Title: Phenylacetylcarnitine

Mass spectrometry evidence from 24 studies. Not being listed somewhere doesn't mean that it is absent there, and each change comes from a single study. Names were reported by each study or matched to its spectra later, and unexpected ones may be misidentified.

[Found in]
- blood plasma (Homo sapiens)	14 studies
- skeletal muscle (Bos taurus)	2 studies
- blood serum (Homo sapiens)	2 studies
- blood plasma (Mus musculus)	2 studies
- beef (Bos taurus)	1 study
- whole worm (Caenorhabditis elegans)	1 study
- blood serum (Homo sapiens with Plasmodium falciparum)	1 study
- urine (Homo sapiens)	1 study
- blood serum (Mus musculus)	1 study
- blood plasma (Mus musculus with Plasmodium chabaudi)	1 study
- colon mucosa (Mus musculus)	1 study
- blood (Papio)	1 study

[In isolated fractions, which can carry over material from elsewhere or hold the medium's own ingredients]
- culture medium (Caenorhabditis elegans)	1 study

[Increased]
- Plasmodium chabaudi infection vs uninfected [plasma of female NZO/HILtJ mice]: 5.4× (n=10)
- pasture-finished vs grain-finished [cooked pectoralis profundus muscle of Black Angus cattle]: 2.5× (n=18)